# RHTO_02828 mRNA processing-related protein in Rhodotorula toruloides

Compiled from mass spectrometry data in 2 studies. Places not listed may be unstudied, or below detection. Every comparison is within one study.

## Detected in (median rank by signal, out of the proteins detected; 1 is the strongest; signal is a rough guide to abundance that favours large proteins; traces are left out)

  cultured cells: no. 1100 of 3000 (2 studies, 770 to 1400)

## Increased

  adapted strain with 20 mmol/L H2O2 (171 h) vs parental strain without H2O2 (168 h), both in late stationary phase, in Rhodotorula toruloides cells grown on xylose in batch bioreactors: 1.7x (n=3)

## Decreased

  120 h stationary phase vs 48 h exponential phase, in Rhodotorula toruloides cells grown on xylose in batch bioreactors: 2.3x (n=3)
  168 h late stationary phase vs 48 h exponential phase, in Rhodotorula toruloides cells grown on xylose in batch bioreactors: 2.1x (n=3)